Title: TGGT1_263040, ribosomal protein RPS16, Toxoplasma gondii

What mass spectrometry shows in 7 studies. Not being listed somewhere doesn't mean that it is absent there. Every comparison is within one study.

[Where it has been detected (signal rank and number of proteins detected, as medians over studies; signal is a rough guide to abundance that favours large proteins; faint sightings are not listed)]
• tachyzoites	#140 of 4400 (3 studies, 140 to 750)
• cultured cells	#140 of 2600 (1 study)

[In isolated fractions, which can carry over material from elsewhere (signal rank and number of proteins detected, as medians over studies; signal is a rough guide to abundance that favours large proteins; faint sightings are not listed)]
• tachyzoites, cytoskeleton	#77 of 980 (1 study)
• tachyzoites, exosomes	#71 of 320 (1 study)

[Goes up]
• mitochondria enriched from cultured human cells; Toxoplasma gondii infection vs uninfected: quantified only in infected (n=3)

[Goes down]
• Toxoplasma gondii GT1 tachyzoites purified from infected human foreskin fibroblast cultures; iron depletion (deferoxamine) vs control: 1.6× (n=3)